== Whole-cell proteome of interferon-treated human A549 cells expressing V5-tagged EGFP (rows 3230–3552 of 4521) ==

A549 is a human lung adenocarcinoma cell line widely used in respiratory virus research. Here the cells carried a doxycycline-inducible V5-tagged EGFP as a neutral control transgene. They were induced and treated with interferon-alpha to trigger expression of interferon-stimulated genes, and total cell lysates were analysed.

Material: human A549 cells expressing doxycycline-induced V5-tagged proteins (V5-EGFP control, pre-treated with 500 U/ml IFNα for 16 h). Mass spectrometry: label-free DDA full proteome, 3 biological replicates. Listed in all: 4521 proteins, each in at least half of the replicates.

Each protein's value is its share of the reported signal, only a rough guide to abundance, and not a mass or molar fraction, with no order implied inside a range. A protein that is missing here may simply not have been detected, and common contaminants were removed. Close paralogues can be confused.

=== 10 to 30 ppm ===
Iron-sulfur clusters transporter ABCB7, mitochondrial (ABCB7); Acyl-CoA-binding domain-containing protein 6 (ACBD6); Medium-chain acyl-CoA ligase ACSF2, mitochondrial (ACSF2); Malonate--CoA ligase ACSF3, mitochondrial (ACSF3); Actin-related protein 10 (ACTR10); Disintegrin and metalloproteinase domain-containing protein 17 (ADAM17); Beta-adducin (ADD2); Adhesion G-protein coupled receptor G1 (ADGRG1); ATPase family gene 2 protein homolog A (AFG2A); Protein argonaute-2 (AGO2).
Agrin (AGRN); Protein ELYS (AHCTF1); A-kinase anchor protein 13 (AKAP13); Delta-aminolevulinic acid dehydratase (ALAD); Methylmalonate-semialdehyde/malonate-semialdehyde dehydrogenase [acylating], mitochondrial (ALDH6A1); Anaphase-promoting complex subunit 1 (ANAPC1); Ankyrin-2 (ANK2); Serine/threonine-protein phosphatase 6 regulatory ankyrin repeat subunit C (ANKRD52); Rho GTPase-activating protein 18 (ARHGAP18); Rho GTPase-activating protein 35 (ARHGAP35).
ATPase family AAA domain-containing protein 2 (ATAD2); Ubiquitin-like modifier-activating enzyme ATG7 (ATG7); Renin receptor (ATP6AP2); Transcriptional regulator ATRX (ATRX); Aurora kinase B (AURKB); Beta-1,4-galactosyltransferase 1 (B4GALT1); Basal cell adhesion molecule (BCAM); Dehydrogenase/reductase SDR family member 6 (BDH2); Protein bicaudal D homolog 2 (BICD2); Dual E2 ubiquitin-conjugating enzyme/E3 ubiquitin-protein ligase BIRC6 (BIRC6).
RecQ-like DNA helicase BLM (BLM); BolA-like protein 1 (BOLA1); BolA-like protein 3 (BOLA3); Serine hydrolase BPHL (BPHL); Uncharacterized protein C1orf122 (C1orf122); Ashwin (C2orf49); F-actin-uncapping protein LRRC16A (CARMIL1); Probable cysteine--tRNA ligase, mitochondrial (CARS2); Peripheral plasma membrane protein CASK (CASK); Core-binding factor subunit beta (CBFB).
Coiled-coil domain-containing protein 90B, mitochondrial (CCDC90B); Cell division cycle protein 16 homolog (CDC16); Cell division cycle protein 23 homolog (CDC23); Hsp90 co-chaperone Cdc37-like 1 (CDC37L1); Cdc42 effector protein 4 (CDC42EP4); Craniofacial development protein 1 (CFDP1); Glutathione-specific gamma-glutamylcyclotransferase 2 (CHAC2); Charged multivesicular body protein 7 (CHMP7); CDGSH iron-sulfur domain-containing protein 3, mitochondrial (CISD3); Citron Rho-interacting kinase (CIT).
C-Maf-inducing protein (CMIP); Conserved oligomeric Golgi complex subunit 4 (COG4); COMM domain-containing protein 1 (COMMD1); COMM domain-containing protein 5 (COMMD5); Ubiquinone biosynthesis monooxygenase COQ6, mitochondrial (COQ6); Heme A synthase COX15 (COX15); Cysteine and glycine-rich protein 2 (CSRP2); Cytoplasmic tRNA 2-thiolation protein 1 (CTU1); Cytoplasmic tRNA 2-thiolation protein 2 (CTU2); Protein CUSTOS (CUSTOS).
Cytochrome P450 2S1 (CYP2S1); Death-associated protein kinase 3 (DAPK3); DDB1- and CUL4-associated factor 7 (DCAF7); mRNA-decapping enzyme 1A (DCP1A); DCN1-like protein 1 (DCUN1D1); DCN1-like protein 5 (DCUN1D5); ATP-dependent RNA helicase DDX50 (DDX50); ATP-dependent RNA helicase DDX51 (DDX51); DENN domain-containing protein 10 (DENND10/DENND10P1); Decreased expression in renal and prostate cancer protein (DERPC).
Dihydroorotate dehydrogenase (quinone), mitochondrial (DHODH); Short-chain dehydrogenase/reductase 3 (DHRS3); Pre-mRNA-splicing factor ATP-dependent RNA helicase PRP16 (DHX38); Protein diaphanous homolog 3 (DIAPH3); Disks large-associated protein 4 (DLGAP4); DnaJ homolog subfamily C member 5 (DNAJC5); Deoxyhypusine hydroxylase (DOHH); Zinc finger protein ubi-d4 (DPF2); Diphthine--ammonia ligase (DPH6); Protein C-mannosyl-transferase DPY19L1 (DPY19L1).
Protein Dr1 (DR1); tRNA-dihydrouridine(20) synthase [NAD(P)+]-like (DUS2); Endothelin-converting enzyme 1 (ECE1); Protein ECT2 (ECT2); Enhancer of mRNA-decapping protein 3 (EDC3); Polycomb protein EED (EED); Histone-lysine N-methyltransferase EHMT1 (EHMT1); EARP and GARP complex-interacting protein 1 (EIPR1); ER membrane protein complex subunit 3 (EMC3); ER membrane protein complex subunit 8 (EMC8).
Endonuclease domain-containing 1 protein (ENDOD1); Beta-enolase (ENO3); DNA excision repair protein ERCC-1 (ERCC1); ETS domain-containing transcription factor ERF (ERF); Exocyst complex component 6 (EXOC6); Fatty acyl-CoA reductase 1 (FAR1); Squalene synthase (FDFT1); Four and a half LIM domains protein 2 (FHL2); Peptidyl-prolyl cis-trans isomerase FKBP8 (FKBP8); Fibronectin type III domain-containing protein 3B (FNDC3B).
Protein farnesyltransferase subunit beta (FNTB); GA-binding protein alpha chain (GABPA); Large ribosomal subunit protein mL64 (GADD45GIP1); Cyclin-G-associated kinase (GAK); GDP-D-glucose phosphorylase 1 (GDPGP1); Growth hormone-inducible transmembrane protein (GHITM); DNA replication complex GINS protein PSF3 (GINS3); Alpha-galactosidase A (GLA); Glycine dehydrogenase (decarboxylating), mitochondrial (GLDC); Guanine nucleotide-binding protein G(i) subunit alpha-2 (GNAI2).
Golgi integral membrane protein 4 (GOLIM4); Glycerol-3-phosphate acyltransferase 3 (GPAT3); Gasdermin-E (GSDME); General transcription factor 3C polypeptide 3 (GTF3C3); PTB domain-containing engulfment adapter protein 1 (GULP1); HAUS augmin-like complex subunit 6 (HAUS6); Haloacid dehalogenase-like hydrolase domain-containing protein 3 (HDHD3); E3 ubiquitin-protein ligase HECTD3 (HECTD3); Adenosine 5'-monophosphoramidase HINT3 (HINT3); High mobility group protein 20A (HMG20A).
High mobility group nucleosome-binding domain-containing protein 5 (HMGN5); Integrator complex subunit 3 (INTS3); Integrator complex subunit 7 (INTS7); Ras GTPase-activating-like protein IQGAP3 (IQGAP3); Isochorismatase domain-containing protein 1 (ISOC1); Isochorismatase domain-containing protein 2 (ISOC2); Isovaleryl-CoA dehydrogenase, mitochondrial (IVD); Transcription factor JunD (JUND); Krueppel-like factor 16 (KLF16); Protein KTI12 homolog (KTI12).
Trans-3-hydroxy-L-proline dehydratase (L3HYPDH); La-related protein 7 (LARP7); Leucine--tRNA ligase, mitochondrial (LARS2); Inner nuclear membrane protein Man1 (LEMD3); Galectin-8 (LGALS8); Lysosomal acid lipase/cholesteryl ester hydrolase (LIPA); Endoplasmic reticulum junction formation protein lunapark (LNPK); Acyl-CoA:lysophosphatidylglycerol acyltransferase 1 (LPGAT1); Leucine-rich repeat-containing protein 40 (LRRC40); Leucine zipper protein 1 (LUZP1).
LysM and putative peptidoglycan-binding domain-containing protein 2 (LYSMD2); Mitochondrial assembly of ribosomal large subunit protein 1 (MALSU1); Mitogen-activated protein kinase 14 (MAPK14); Mitogen-activated protein kinase 3 (MAPK3); Melanotransferrin (MELTF); N(6)-adenosine-methyltransferase catalytic subunit METTL3 (METTL3); Mitochondrial genome maintenance exonuclease 1 (MGME1); Melanoma inhibitory activity protein 2 (MIA2); Multiple inositol polyphosphate phosphatase 1 (MINPP1); Myeloid leukemia factor 2 (MLF2).
Multiple myeloma tumor-associated protein 2 (MMTAG2); Methylmalonyl-CoA mutase, mitochondrial (MMUT); rRNA methyltransferase 3, mitochondrial (MRM3); Small ribosomal subunit protein bS21m (MRPS21); Large ribosomal subunit protein mL65 (MRPS30); Small ribosomal subunit protein mS33 (MRPS33); Myocardin-related transcription factor B (MRTFB); Metastasis-associated protein MTA1 (MTA1); Mitochondrial carrier homolog 1 (MTCH1); Serine/threonine-protein kinase mTOR (MTOR).
Poly(A) RNA polymerase, mitochondrial (MTPAP); Unconventional myosin-VI (MYO6); N-alpha-acetyltransferase 25, NatB auxiliary subunit (NAA25); NAD kinase 2, mitochondrial (NADK2); Nibrin (NBN); SH2/SH3 adapter protein NCK1 (NCK1); NADH dehydrogenase [ubiquinone] 1 alpha subcomplex subunit 3 (NDUFA3); NADH dehydrogenase [ubiquinone] 1 alpha subcomplex assembly factor 3 (NDUFAF3); NADH dehydrogenase [ubiquinone] 1 beta subcomplex subunit 1 (NDUFB1); NADH dehydrogenase [ubiquinone] flavoprotein 3, mitochondrial (NDUFV3).
Nuclear factor NF-kappa-B p105 subunit (NFKB1); NIF3-like protein 1 (NIF3L1); Nucleolar protein 8 (NOL8); BOS complex subunit NOMO1 (NOMO1); Nucleolar protein 9 (NOP9); Probable aminopeptidase NPEPL1 (NPEPL1); Neuropilin-2 (NRP2); 5-cytosine rRNA methyltransferase NSUN4 (NSUN4); 5'-nucleotidase (NT5E); NudC domain-containing protein 3 (NUDCD3).
Nucleolar and spindle-associated protein 1 (NUSAP1); Inositol polyphosphate 5-phosphatase OCRL (OCRL); Protein odr-4 homolog (ODR4); Origin recognition complex subunit 4 (ORC4); Oxysterol-binding protein-related protein 8 (OSBPL8); PALM2-AKAP2 fusion protein (PALM2AKAP2); Protein mono-ADP-ribosyltransferase PARP12 (PARP12); Propionyl-CoA carboxylase alpha chain, mitochondrial (PCCA); cGMP-inhibited 3',5'-cyclic phosphodiesterase 3A (PDE3A); 3',5'-cyclic-AMP phosphodiesterase 4D (PDE4D).
Phosphoglucomutase-like protein 5 (PGM5); Phosphatase and actin regulator 4 (PHACTR4); PHD finger protein 3 (PHF3); Phosphorylase b kinase regulatory subunit beta (PHKB); Phosphatidylinositol 4-kinase type 2-alpha (PI4K2A); Serine/threonine-protein kinase N1 (PKN1); 1-phosphatidylinositol 4,5-bisphosphate phosphodiesterase beta-3 (PLCB3); Procollagen-lysine,2-oxoglutarate 5-dioxygenase 1 (PLOD1); Protein POF1B (POF1B); DNA polymerase alpha catalytic subunit (POLA1).
DNA-directed RNA polymerase I subunit RPA2 (POLR1B); DNA-directed RNA polymerase II subunit RPB11-a (POLR2J/POLR2J3/POLR2J2); Serum paraoxonase/lactonase 3 (PON3); Periphilin-1 (PPHLN1); Protein phosphatase 1B (PPM1B); Serine/threonine-protein phosphatase 1 regulatory subunit 10 (PPP1R10); Serine/threonine-protein phosphatase 2A 56 kDa regulatory subunit gamma isoform (PPP2R5C); Serine/threonine-protein phosphatase 4 regulatory subunit 1 (PPP4R1); Palmitoyl-protein thioesterase 1 (PPT1); 5'-AMP-activated protein kinase catalytic subunit alpha-1 (PRKAA1).
cAMP-dependent protein kinase catalytic subunit beta (PRKACB); 5'-AMP-activated protein kinase subunit gamma-1 (PRKAG1); Protein kinase C iota type (PRKCI); Serine/threonine-protein kinase D2 (PRKD2); Pre-mRNA-splicing factor 38A (PRPF38A); Protein PRRC2A (PRRC2A); Proteasome assembly chaperone 2 (PSMG2); Prostaglandin G/H synthase 2 (PTGS2); Phosphatidylglycerophosphatase and protein-tyrosine phosphatase 1 (PTPMT1); Pumilio homolog 2 (PUM2).
Geranylgeranyl transferase type-2 subunit beta (RABGGTB); Pre-mRNA-splicing factor RBM22 (RBM22); RNA-binding protein 6 (RBM6); RCC1 domain-containing protein 1 (RCCD1); Retinol dehydrogenase 13 (RDH13); Receptor expression-enhancing protein 3 (REEP3); RNA exonuclease 4 (REXO4); Raftlin (RFTN1); Mitochondrial Rho GTPase 1 (RHOT1); Rhophilin-2 (RHPN2).
Ribosomal oxygenase 1 (RIOX1); Regulator of microtubule dynamics protein 3 (RMDN3); E3 ubiquitin-protein ligase RNF181 (RNF181); Pseudouridylate synthase RPUSD2 (RPUSD2); Ras-related protein R-Ras2 (RRAS2); Protein S100-A3 (S100A3); Specifically androgen-regulated gene protein (SARG); Protein strawberry notch homolog 1 (SBNO1); Splicing factor, arginine/serine-rich 19 (SCAF1); Protein SCAF11 (SCAF11).
SR-related and CTD-associated factor 4 (SCAF4); SR-related and CTD-associated factor 8 (SCAF8); N-terminal kinase-like protein (SCYL1); Splicing factor, suppressor of white-apricot homolog (SFSWAP); Sharpin (SHARPIN); Superkiller complex protein 2 (SKIC2); Superkiller complex protein 3 (SKIC3); Solute carrier family 12 member 7 (SLC12A7); Solute carrier family 38 member 10 (SLC38A10); Zinc transporter ZIP11 (SLC39A11).
Metal cation symporter ZIP14 (SLC39A14); SWI/SNF-related matrix-associated actin-dependent regulator of chromatin subfamily A member 1 (SMARCA1); Essential MCU regulator, mitochondrial (SMDT1); Sorting nexin-8 (SNX8); Transcription factor Sp1 (SP1); Sperm-associated antigen 1 (SPAG1); Kinetochore protein Spc24 (SPC24); Cytospin-A (SPECC1L); Protein spinster homolog 1 (SPNS1); Serine palmitoyltransferase 2 (SPTLC2).
Protein SPT2 homolog (SPTY2D1); Steroid receptor RNA activator 1 (SRA1); Signal recognition particle receptor subunit alpha (SRPRA); StAR-related lipid transfer protein 7, mitochondrial (STARD7); Metalloreductase STEAP3 (STEAP3); Serine/threonine-protein kinase 26 (STK26); Syntaxin-18 (STX18); SURP and G-patch domain-containing protein 2 (SUGP2); ATP-dependent RNA helicase SUPV3L1, mitochondrial (SUPV3L1); Surfeit locus protein 6 (SURF6).
Synaptopodin (SYNPO); Synergin gamma (SYNRG); SUZ RNA-binding domain-containing (SZRD1); Transcription initiation factor TFIID subunit 10 (TAF10); TBC1 domain family member 10B (TBC1D10B); TBC1 domain family member 13 (TBC1D13); TBC1 domain family member 23 (TBC1D23); Ribosome quality control complex subunit TCF25 (TCF25); Telomere length regulation protein TEL2 homolog (TELO2); Telomeric repeat-binding factor 2 (TERF2).
Dimethyladenosine transferase 2, mitochondrial (TFB2M); Probable tRNA(His) guanylyltransferase (THG1L); THO complex subunit 1 (THOC1); Mitochondrial import inner membrane translocase subunit Tim21 (TIMM21); Mitochondrial import inner membrane translocase subunit Tim8 A (TIMM8A); TIMELESS-interacting protein (TIPIN); Transmembrane protein 126A (TMEM126A); Torsin-1A (TOR1A); Torsin-3A (TOR3A); Torsin-4A (TOR4A).
TOX high mobility group box family member 4 (TOX4/TOX3); TraB domain-containing protein (TRABD); TRAF-type zinc finger domain-containing protein 1 (TRAFD1); Tetratricopeptide repeat protein 9C (TTC9C); Ubiquitin-conjugating enzyme E2 G2 (UBE2G2); Ubiquitin-conjugating enzyme E2 Q1 (UBE2Q1); Ubiquitin-conjugating enzyme E2 variant 3 (UEVLD); Uracil-DNA glycosylase (UNG); Regulator of nonsense transcripts 2 (UPF2); Ubiquitin-related modifier 1 (URM1).
Ubiquitin carboxyl-terminal hydrolase 11 (USP11); Ubl carboxyl-terminal hydrolase 18 (USP18); Utrophin (UTRN); Vascular endothelial zinc finger 1 (VEZF1); Spermatogenesis-defective protein 39 homolog (VIPAS39); Intermembrane lipid transfer protein VPS13C (VPS13C); Vacuolar protein sorting-associated protein 33A (VPS33A); Vacuolar protein sorting-associated protein 37A (VPS37A); Vacuolar protein sorting-associated protein 45 (VPS45); Vesicle transport through interaction with t-SNAREs homolog 1B (VTI1B).
WW domain-containing adapter protein with coiled-coil (WAC); WD repeat and FYVE domain-containing protein 1 (WDFY1); WD repeat-containing protein 46 (WDR46); Integrator complex assembly factor WDR73 (WDR73); Pre-mRNA-splicing regulator WTAP (WTAP); 3'-5' RNA helicase YTHDC2 (YTHDC2); Palmitoyltransferase ZDHHC5 (ZDHHC5); Zinc finger CCCH-type with G patch domain-containing protein (ZGPAT); Zinc finger protein 281 (ZNF281); Zinc finger protein 384 (ZNF384).
E3 ubiquitin-protein ligase ZNF598 (ZNF598); Cytoplasmic 60S subunit biogenesis factor ZNF622 (ZNF622); NFX1-type zinc finger-containing protein 1 (ZNFX1).